**Mus musculus Symplekin (Sympk)**

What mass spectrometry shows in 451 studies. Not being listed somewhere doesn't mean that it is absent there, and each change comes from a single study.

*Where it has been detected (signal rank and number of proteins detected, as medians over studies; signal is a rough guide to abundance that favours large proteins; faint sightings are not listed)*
  ML-1 cells; rank 300 of 7000 (1 study)
  embryo head; rank 320 of 7400 (1 study)
  immortalized macrophages; rank 350 of 4900 (1 study)
  B16-F10 cells; rank 440 of 7400 (1 study)
  KPK cells; rank 420 of 3700 (1 study)
  LLC cells; rank 570 of 5500 (1 study)
  activated B cells; rank 690 of 7800 (2 studies, 660 to 710)
  KP-1 cells; rank 480 of 3600 (1 study)
  MH22a cells; rank 640 of 6300 (1 study)
  lymph node T cells; rank 690 of 7000 (1 study)
  spleen B cells; rank 640 of 5900 (2 studies, 620 to 650)
  activated splenocytes; rank 610 of 5000 (1 study)
  blood progenitor cells; rank 830 of 8300 (1 study)
  naive CD4+ T cells; rank 570 of 3500 (4 studies, 390 to 1100)
  B cells; rank 790 of 6000 (3 studies, 150 to 950)
  E0771 cells; rank 800 of 6000 (1 study)
  somites; rank 900 of 7500 (1 study)
  anterior presomitic mesoderm; rank 910 of 7500 (1 study)
  posterior presomitic mesoderm; rank 980 of 7400 (1 study)
  spermatocytes; rank 950 of 7000 (1 study)
  MutuDC cells; rank 920 of 6400 (1 study)
  bone marrow inflammatory monocytes; rank 980 of 6700 (1 study)
  T cells; rank 940 of 6100 (3 studies, 580 to 1600)
  dendritic cells; rank 290 of 560 (1 study)
  spinal cord stem cell cultures; rank 870 of 4900 (1 study)
  Th2 cells; rank 1100 of 7200 (2 studies, 860 to 1200)
  gastruloids; rank 890 of 5000 (1 study)
  bone marrow pro/pre-B cells; rank 840 of 4200 (1 study)
  induced regulatory T cells; rank 810 of 3800 (1 study)
  CGR8 cells; rank 1000 of 6000 (1 study)
  activated CD4+ T cells; rank 900 of 4600 (2 studies, 890 to 920)
  Ba/F3 cells; rank 930 of 4900 (3 studies, 810 to 1200)
  cytotoxic T cells; rank 1100 of 6600 (5 studies, 1000 to 1400)
  colon epithelium (Mus musculus with Citrobacter rodentium); rank 1100 of 6300 (1 study)
  B16 cells; rank 1000 of 5600 (1 study)
  naive CD8+ T cells; rank 960 of 4700 (2 studies, 890 to 1000)
  Th17 cells; rank 950 of 4600 (2 studies, 520 to 1400)
  CD4+ T cells; rank 1200 of 6600 (8 studies, middle half 900 to 1400)
  AML cells; rank 1100 of 5600 (1 study)
  CD8+ T cells; rank 1200 of 6500 (15 studies, middle half 910 to 1500)
  retinal progenitor cells; rank 1100 of 4700 (1 study)
  head; rank 1200 of 5800 (1 study)
  neocortex; rank 1200 of 5100 (1 study)
  preCFU-E bone marrow progenitors; rank 1100 of 4400 (1 study)
  LM3 cells; rank 1300 of 5800 (1 study)
  T-cell blasts; rank 1100 of 4100 (1 study)
  spermatogonia; rank 1300 of 5900 (2 studies, 1100 to 1500)
  round spermatids; rank 1300 of 6100 (2 studies, 930 to 1800)
  intestinal epithelial cells; rank 1500 of 7300 (1 study)
  fibroblasts; rank 1400 of 6400 (2 studies, 1200 to 1600)
  preMegE bone marrow progenitors; rank 1200 of 4200 (1 study)
  fetal liver HSPCs; rank 1100 of 3800 (1 study)
  kidney medullary cells; rank 1200 of 4200 (1 study)
  cortical neurons (Mus musculus with West Nile virus); rank 1300 of 4800 (1 study)
  lineage-negative bone marrow cells; rank 1200 of 4000 (1 study)
  blastocyst; rank 1300 of 5100 (2 studies, 1300 to 1400)
  mIMCD-3 cells; rank 1300 of 5100 (2 studies)
  BV-2 cells; rank 1500 of 6200 (3 studies, 1400 to 3000)
  iKras PDAC cells; rank 1400 of 5100 (1 study)
  primary myoblasts; rank 1400 of 5000 (2 studies, 1100 to 1600)
  lung fibroblasts; rank 1700 of 7100 (1 study)
  bone marrow monocytes; rank 1300 of 4100 (1 study)
  spinal cord macrophages; rank 1800 of 8400 (1 study)
  oocytes; rank 1200 of 3600 (3 studies, 520 to 2100)
  marginal zone B cells; rank 1400 of 4900 (1 study)
  splenic marginal zone B cells; rank 1400 of 4900 (1 study)
  embryonic stem cells; rank 1400 of 5000 (24 studies, middle half 1000 to 1900)
  forebrain; rank 1800 of 7600 (1 study)
  N9 microglia; rank 1600 of 6300 (1 study)
  Hoxb8 progenitor cells; rank 1500 of 4800 (1 study)
  liver endothelial cells; rank 1400 of 4100 (1 study)
  lung adenocarcinoma cells; rank 1600 of 5500 (1 study)
  glomeruli; rank 2200 of 9700 (1 study)
  neural progenitor cells; rank 1500 of 4600 (2 studies, 1200 to 1800)
  intestinal organoids; rank 1600 of 5300 (2 studies, 1300 to 2000)
  leukemia stem cells; rank 1800 of 6100 (2 studies, 1200 to 2300)
  Hoxb8-FL cells; rank 1200 of 2600 (1 study)
  testis; rank 1700 of 5500 (8 studies, middle half 1100 to 2200)
  astrocytes; rank 1900 of 6800 (2 studies, 1500 to 2300)
  blood basophils; rank 1400 of 3700 (1 study)
  Neuro-2a cells; rank 1900 of 6900 (3 studies, 1800 to 2400)
  muscle satellite cells; rank 1200 of 2700 (1 study)
  preosteoclasts; rank 1700 of 5600 (1 study)
  NIH-3T3 cells; rank 1700 of 5300 (6 studies, 590 to 2000)
  spinal cord neural stem cells; rank 1700 of 5400 (1 study)
  bone marrow-derived macrophages; rank 1800 of 6100 (9 studies, middle half 1500 to 2700)
  alveolar type 2 cells; rank 1400 of 3700 (1 study)
  muscle stem cells; rank 1800 of 5900 (2 studies, 1500 to 2100)
  spleen T cells; rank 1400 of 3300 (1 study)
  BMA3.1A7 cells; rank 1800 of 5500 (1 study)
  forebrain excitatory neurons; rank 1600 of 4700 (1 study)
  thymus; rank 2100 of 7800 (3 studies, 2100 to 2200)
  Y1 cells; rank 1400 of 3400 (1 study)
  embryonic fibroblasts; rank 2000 of 6400 (21 studies, middle half 1400 to 2400)
  embryonic cerebral cortex; rank 1900 of 6200 (2 studies, 1500 to 2400)
  J774A.1 cells; rank 1900 of 5900 (1 study)
  C2C12 cells; rank 1900 of 6100 (2 studies, 1700 to 2200)
  spleen; rank 2000 of 6300 (12 studies, middle half 1700 to 2500)
  RAW264.7 cells; rank 1800 of 4900 (5 studies, 1100 to 3100)
  pre-B cells; rank 1400 of 3000 (2 studies, 1100 to 1700)
  MIN6 cells; rank 1900 of 5600 (2 studies)
  natural killer cells; rank 1700 of 4600 (2 studies, 1300 to 2100)
  IMG microglial cells; rank 2200 of 7700 (2 studies, 1500 to 2900)
  activated T cells; rank 1200 of 2300 (1 study)
  colon epithelial cells; rank 1800 of 4700 (5 studies, 870 to 2200)
  NSC-34 cells; rank 2000 of 6300 (1 study)
  podocytes; rank 1900 of 5500 (2 studies, 1800 to 2000)
  embryo; rank 1900 of 5400 (2 studies, 1100 to 2700)
  immortalized bone marrow-derived macrophages; rank 1700 of 4400 (5 studies, 1400 to 2500)
  pluripotent stem cells; rank 2200 of 7000 (1 study)
  cortical neurons; rank 1900 of 5500 (7 studies, 1000 to 2800)
  Pfa1 embryonic fibroblasts; rank 1400 of 2800 (1 study)
  hepatoma cells; rank 2400 of 8600 (1 study)
  liver sinusoidal endothelial cells; rank 2100 of 6500 (1 study)
  bEnd.3 cells; rank 2000 of 5600 (1 study)
  γδT17 cells; rank 2100 of 6100 (1 study)
  osteoclasts; rank 1600 of 3400 (1 study)
  gonadal white adipocytes; rank 2400 of 7600 (1 study)
  hepatocytes; rank 2300 of 7100 (2 studies, 1200 to 3300)
  lung tumor; rank 2000 of 5000 (2 studies, 1700 to 2200)
  neural stem cells; rank 1800 of 4000 (3 studies, 1000 to 2000)
  peritoneal mast cells; rank 1900 of 4700 (1 study)
  Pfa1 cells; rank 1800 of 4100 (1 study)
  glomerular endothelial cells; rank 1800 of 4000 (1 study)
  CT26 cells; rank 1300 of 2100 (1 study)
  neural retina; rank 2200 of 6200 (2 studies, 2100 to 2400)
  ileum; rank 2200 of 6100 (1 study)
  hematopoietic progenitor cells; rank 2300 of 6600 (1 study)
  gastric epithelial cells; rank 1900 of 4400 (1 study)
  microglia; rank 2300 of 6100 (8 studies, middle half 1900 to 2700)
  CLU177 cells; rank 1900 of 4100 (1 study)
  peritoneal exudate cells; rank 2000 of 4700 (1 study)
  ovary; rank 2500 of 6900 (2 studies, 2000 to 2900)
  distal colon; rank 2300 of 6000 (1 study)
  right ventricle; rank 2100 of 4900 (1 study)
  Hoxb8-derived neutrophils; rank 1900 of 3900 (1 study)
  glomerulus; rank 2000 of 4200 (3 studies, 1500 to 3900)
  macrophages; rank 2300 of 5500 (2 studies, 2000 to 2600)
  proximal colon; rank 2400 of 5900 (1 study)
  alveolar macrophages; rank 2000 of 4000 (1 study)
  colon; rank 2500 of 6100 (6 studies, 520 to 3300)
  heart left ventricle; rank 2300 of 5100 (2 studies, 1400 to 3100)
  lens; rank 1800 of 3200 (1 study)
  hippocampal neurons; rank 2900 of 8000 (1 study)
  MEF cells; rank 2300 of 5100 (1 study)
  primary neurons; rank 3100 of 9200 (1 study)
  bone marrow neutrophils; rank 2100 of 4000 (3 studies, 1700 to 2300)
  tenocytes; rank 2600 of 6200 (1 study)
  mesangial cells; rank 2000 of 3500 (1 study)
  brain endothelial cells; rank 2500 of 5500 (3 studies, 1600 to 2700)
  back skin; rank 2000 of 3600 (1 study)
  lung neutrophils; rank 2200 of 4200 (1 study)
  bone marrow; rank 3000 of 7600 (2 studies, 2800 to 3100)
  inhibitory forebrain neurons; rank 2100 of 3800 (1 study)
  full-grown oocytes; rank 2100 of 3800 (2 studies, 1700 to 2500)
  skin fibroblasts; rank 2500 of 5400 (1 study)
  sublingual gland; rank 2200 of 3900 (1 study)
  kidney glomerulus; rank 3300 of 8800 (1 study)
  MII oocytes; rank 2500 of 5200 (2 studies, 2000 to 3000)
  late 1-cell embryo; rank 2500 of 5200 (2 studies, 2300 to 2700)
  small intestine; rank 2900 of 6900 (1 study)
  small intestine epithelium; rank 2300 of 4200 (2 studies, 1900 to 2600)
  GT1-7 cells; rank 2200 of 3700 (1 study)
  blood myeloid cells; rank 2800 of 6000 (1 study)
  aorta; rank 2500 of 4800 (1 study)
  cardiac outflow tract; rank 2900 of 6200 (1 study)
  lung; rank 2900 of 6400 (12 studies, middle half 2400 to 3400)
  reprogrammed hepatocytes; rank 2300 of 3800 (1 study)
  brain; rank 3200 of 7500 (12 studies, middle half 2700 to 4500)
  pancreatic cancer organoids; rank 2700 of 5100 (1 study)
  retina; rank 2500 of 4500 (9 studies, middle half 1500 to 2900)
  Hepa 1-6 cells; rank 3300 of 7800 (1 study)
  cortical astrocytes; rank 3000 of 6500 (1 study)
  cecum; rank 2500 of 4200 (1 study)
  muscle; rank 2300 of 3500 (1 study)
  submandibular gland; rank 2400 of 3900 (1 study)
  cortex; rank 3100 of 6700 (1 study)
  pancreatic islets; rank 3300 of 7200 (4 studies, 2500 to 3900)
  bone marrow-derived dendritic cells; rank 2200 of 3200 (1 study)
  olfactory bulb; rank 2800 of 5200 (2 studies, 1600 to 4100)
  AML12 cells; rank 2500 of 4100 (3 studies, 2000 to 3800)
  pancreatic cancer cells; rank 3300 of 7100 (1 study)
  dentate gyrus granule cell layer; rank 2400 of 3700 (1 study)
  liver; rank 3000 of 5800 (40 studies, middle half 2500 to 3400)
  femur; rank 3200 of 6200 (1 study)
  jejunum; rank 3000 of 5400 (3 studies, 2200 to 3200)
  circle of Willis; rank 2600 of 4000 (1 study)
  forepaw; rank 2400 of 3500 (1 study)
  kidney; rank 3200 of 6300 (14 studies, middle half 2700 to 3600)
  cortical cultures; rank 2700 of 4200 (1 study)
  cancer-associated fibroblasts; rank 3100 of 5500 (1 study)
  peritoneal macrophages; rank 3400 of 6800 (1 study)
  thalamus; rank 3900 of 8800 (1 study)
  cultured microglia; rank 3500 of 7000 (1 study)
  heart; rank 3100 of 5500 (4 studies, 1500 to 4100)
  forearm bone; rank 3400 of 6400 (1 study)
  calvaria; rank 2800 of 4600 (1 study)
  cortical cultures (Mus musculus with Human alphaherpesvirus 1); rank 2700 of 4100 (1 study)
  cerebellum; rank 3500 of 6600 (5 studies, 3200 to 4200)
  small cell lung cancer cells; rank 3200 of 5700 (1 study)
  intestine; rank 3700 of 7600 (3 studies, 1500 to 4900)
  colon (Mus musculus with Citrobacter rodentium); rank 3000 of 4700 (1 study)
  striatum; rank 3900 of 8300 (2 studies, 2600 to 5300)
  pelvis; rank 3400 of 6100 (1 study)
  stomach; rank 3900 of 7700 (3 studies, 2900 to 4100)
  Paneth cells (Mus musculus with Salmonella enterica); rank 3000 of 4600 (1 study)
  mini-oocytes; rank 3500 of 6000 (1 study)
  pancreas; rank 3900 of 7400 (2 studies, 3800 to 3900)
  cerebral cortex; rank 3800 of 6900 (4 studies, 1200 to 4500)
  epididymal white adipose tissue; rank 3700 of 6700 (2 studies, 2400 to 5000)
  splenic red pulp macrophages; rank 3600 of 6400 (1 study)
  pancreatic epithelial cells; rank 3300 of 5400 (1 study)
  hippocampus; rank 3800 of 6800 (7 studies, 2700 to 5000)
  brown adipose tissue; rank 3700 of 6600 (2 studies, 2900 to 4500)
  Paneth cells; rank 3100 of 4600 (1 study)
  calvarial osteoblasts; rank 3200 of 4800 (1 study)
  paw skin; rank 3900 of 6900 (2 studies, 3300 to 4400)
  thoracic aorta; rank 4200 of 7900 (1 study)
  prefrontal cortex; rank 3600 of 5600 (2 studies, 3200 to 4000)
  mast cells; rank 3900 of 6600 (1 study)
  subcutaneous adipose tissue; rank 4600 of 8700 (1 study)
  dorsal root ganglion; rank 4400 of 7900 (3 studies, 2800 to 5100)
  kidney tubules; rank 4100 of 6600 (1 study)
  large intestine; rank 4300 of 7300 (1 study)
  diaphragm; rank 3900 of 6100 (1 study)
  visceral adipose tissue; rank 4800 of 8700 (1 study)
  skeletal muscle; rank 4100 of 6500 (3 studies, 2000 to 4400)
  spinal cord; rank 4300 of 6900 (1 study)
  adipose tissue; rank 4300 of 6500 (1 study)

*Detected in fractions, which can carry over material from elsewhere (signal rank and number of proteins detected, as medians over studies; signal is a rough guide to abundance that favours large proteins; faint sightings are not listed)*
  embryonic fibroblasts, chromatin gradient fraction 2; rank 170 of 1900 (1 study)
  liver, nucleus; rank 230 of 2800 (1 study)
  early differentiated embryonic stem cells, chromatin; rank 320 of 4200 (1 study)
  epiblast stem cells, chromatin; rank 320 of 4000 (1 study)
  liver, pericentric heterochromatin; rank 240 of 2100 (1 study)
  brain, pericentric heterochromatin; rank 280 of 2800 (1 study)
  embryonic stem cells, nuclear extract; rank 340 of 3200 (2 studies, 230 to 460)
  C2C12 cells, nucleus; rank 500 of 5800 (1 study)
  brain, nucleus; rank 410 of 3100 (1 study)
  pluripotent stem cells, chromatin; rank 590 of 5600 (1 study)
  embryonic stem cells, chromatin; rank 470 of 3400 (4 studies, 280 to 680)
  retina photoreceptor segments, photoreceptor segments; rank 450 of 3000 (1 study)
  pachytene/diplotene/diakinesis spermatocytes, chromatin; rank 430 of 2000 (1 study)
  J774 macrophages, light membranes; rank 540 of 3100 (1 study)
  embryonic stem cells, nucleus; rank 650 of 4200 (3 studies, 550 to 950)
  brain endothelial cells, extracellular vesicles; rank 800 of 4900 (1 study)
  pancreas, soluble fraction; rank 880 of 4000 (1 study)
  retina outer nuclear layer, outer nuclear layer; rank 790 of 3200 (1 study)
  embryonic stem cells, cytosol; rank 990 of 3300 (1 study)
  bone marrow, cytoplasm; rank 1700 of 8000 (1 study)
  stem cells, chromatin; rank 1300 of 4600 (1 study)
  heart left ventricle, soluble fraction; rank 1500 of 5500 (1 study)
  bone marrow, membranes; rank 2200 of 8500 (1 study)

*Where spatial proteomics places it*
  nucleus, non-chromatin; E14TG2a cells

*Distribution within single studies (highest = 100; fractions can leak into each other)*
  blastocyst 100, MII oocytes 56, late 1-cell embryo 41, morula 32, down to 4-cell embryo 24
  microglia 100, BV-2 cells 44, cultured microglia 26
  paw skin 100, dorsal root ganglion 67, dorsal spinal cord 42, sciatic nerve 40
  fractions of neural stem cells: nucleus 100, whole 26, cytosol 16

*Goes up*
  blastocyst vs full-grown oocyte — blastocysts from C57BL/6J female x PWK/PhJ male mice, cultured in vitro from 8-cell embryos vs full-grown oocytes of C57BL/6J female mice — 2.2-fold (n=2)
  LPS (24 h) vs untreated, wild type — bone marrow-derived macrophages from mice — quantified only in WT LPS 24h (n=3)
  wild-type C. rodentium-attached cells (6 dpi) vs uninfected — EpCAM+ colonic epithelial cells sorted from distal colon of C57BL/6 mice — 1.5-fold (n=3)
  CRM12 C. rodentium-attached cells (6 dpi) vs uninfected — EpCAM+ colonic epithelial cells sorted from distal colon of C57BL/6 mice — 1.4-fold (n=3)
  valinomycin vs vehicle — mouse NIH-3T3 fibroblasts — 1.6-fold (n=3)

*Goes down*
  heterozygous Chchd10 mutant knock-in vs wild type — heart tissue of mice — 3.1-fold (n=4)
  differentiated enterocyte-like state (Wnt inhibition with IWP-2) vs crypt-like state (Wnt stimulation with CHIR99021) — mini-gut organoids grown from mouse Lgr5+ intestinal stem cells in Matrigel — 1.7-fold (n=3)
  differentiated (Wnt inhibition, IWP-2) vs crypt-like (Wnt stimulation, CHIR99021) — mini-gut organoids grown in Matrigel from mouse Lgr5+ intestinal stem cells — 1.7-fold (n=3)
  4 weeks vs 1 week of age — kidney of C57BL/6J mice — 1.7-fold (n=10)
  IL-4 vs untreated — cultured primary mouse mast cells — 2.1-fold (n=4)
  IgE and IL-4 vs untreated — cultured primary mouse mast cells — 3.4-fold (n=4)
  IL-4 and IL-33 vs untreated — cultured primary mouse mast cells — 1.7-fold (n=4)
  IgE, IL-4 and IL-33 vs untreated — cultured primary mouse mast cells — 1.6-fold (n=4)

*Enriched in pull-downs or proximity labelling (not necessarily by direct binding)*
  HA-IKZF1 wild-type pull-down vs control cells pull-down — anti-HA pull-downs from mouse B3 pre-B cells — 15-fold (n=3)
  anti-MYT1L pull-down vs IgG control, in wild-type mice — immunoprecipitates from brain hemispheres of newborn (P0) mice — 18-fold (n=3)
  CD5-OST pull-down vs wild-type control pull-down, anti-CD3 and anti-CD4 stimulation for 30 s — Strep-Tactin pull-downs from short-term expanded primary CD4+ T cells of mice — 3.9-fold (n=3)
  biotin-labelled p300 proximity pull-down vs no-biotin control — streptavidin pull-downs from mouse gastruloids expressing a p300 proximity-labelling fusion — quantified only in Plus biotin (n=3)
  TRF2 ChIP vs IgG ChIP — ChIP pull-downs of crosslinked chromatin from mouse liver — 16-fold (n=4)

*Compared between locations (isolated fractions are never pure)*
  isolated brain endothelial cells vs full brain tissue — Mus musculus — 4.8-fold higher (n=4)
  kidney vs liver, ZT10 — Mus musculus nuclear extract — 1.6-fold higher (n=3)
  liver vs brain — Mus musculus — 1.3-fold higher (n=2)
  lung vs liver, ZT7 — Mus musculus nuclear extract — 2-fold lower (n=3)
  nucleus vs whole cell input — mouse neural stem cells — 3.6-fold higher (n=4)
  nucleus vs cytosol — mouse neural stem cells — 5.6-fold higher (n=4)
  outer nuclear layer vs photoreceptor segments, in control mice — Mus musculus — 3.3-fold lower (n=6)
  TIS vs parental cell lysate — Mus musculus T-cell blasts — quantified only in CD4 T cells (n=3)
  thymus vs spleen — Mus musculus — 2.2-fold lower (n=3)

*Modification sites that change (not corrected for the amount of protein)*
  S1260 phosphorylation (Q80X82): chronic insulin vs untreated, both insulin-stimulated — mouse 3T3-L1 adipocytes differentiated in culture — 1.6-fold lower (n=4)
  S1260 phosphorylation (Q80X82): pilocarpine-induced status epilepticus vs mock treatment, both 4 h after, diazepam given to both — hippocampus of adult male C57BL/6N mice — 1.3-fold lower (n=4)
  S1260 phosphorylation (Q80X82): 450 mOsm/l medium vs 350 mOsm/l control, both at 37 °C — quiescent primary lung fibroblasts from mice, grown to confluence in culture — 1.3-fold higher (n=2)
  S1276 phosphorylation (Q80X82): JAK2 V617F vs wild-type JAK2, both untreated — mouse Ba/F3 pro-B cells expressing JAK2 — 3.6-fold lower (n=4)
  S1276 phosphorylation (Q80X82): Ybx1 shRNA knockdown vs non-targeting shRNA — mouse Ba/F3 pro-B cells expressing JAK2 V617F — 2.4-fold lower (n=4)
  S1276 phosphorylation (Q80X82): pilocarpine-induced status epilepticus vs mock treatment, both 4 h after, diazepam given to both — hippocampus of adult male C57BL/6N mice — 1.7-fold lower (n=4)
  S494 phosphorylation (Q80X82): BCNU and auranofin (2 h) vs untreated, both without insulin — 3T3-L1 adipocytes differentiated in culture from fibroblasts — 3.4-fold higher (n=4)
  S494 phosphorylation (Q80X82): insulin stimulation vs no insulin, both untreated — 3T3-L1 adipocytes differentiated in culture from fibroblasts — 5.3-fold higher (n=4)
  S494 phosphorylation (Q80X82): LY2090314 (100 nM, 20 min) vs DMSO — mouse 3T3-L1 adipocytes differentiated in culture — 2.4-fold higher (n=4)
  S494 phosphorylation (Q80X82): insulin (100 nM, 10 min) vs no insulin, in dexamethasone-treated cells — mouse 3T3-L1 adipocytes differentiated in culture — 2.9-fold higher (n=4)
  S494 phosphorylation (Q80X82): insulin (100 nM, 10 min) vs no insulin, in TNF-treated cells — mouse 3T3-L1 adipocytes differentiated in culture — 2.9-fold higher (n=4)
  S494 phosphorylation (Q80X82): insulin (100 nM, 10 min) vs no insulin, in MPQ-treated cells — mouse 3T3-L1 adipocytes differentiated in culture — quantified only in MPQ insulin (n=4)
  S494 phosphorylation (Q80X82): 4OHT induction of cRAF-ErT2 (2 h) vs non-induced, both with DMSO — Erk1-knockout, Erk2-null mouse embryonic stem cells expressing analogue-sensitive Erk2 Q103A and inducible cRAF-ErT2 — 1.7-fold higher (n=3)
  S494 phosphorylation (UID29411): 0.1 Gy X-rays vs unirradiated, 24 h after irradiation — mouse IB10 embryonic stem cells — 3.1-fold higher (n=6)
  S494 phosphorylation (Q80X82): compound 258 (2 h) vs vehicle (2 h) — muscle bundles of mice — 2-fold higher (n=5)
  S494 phosphorylation (Q80X82): norepinephrine (30 min) vs untreated — isolated pancreatic islets of mice — 1.3-fold lower (n=3)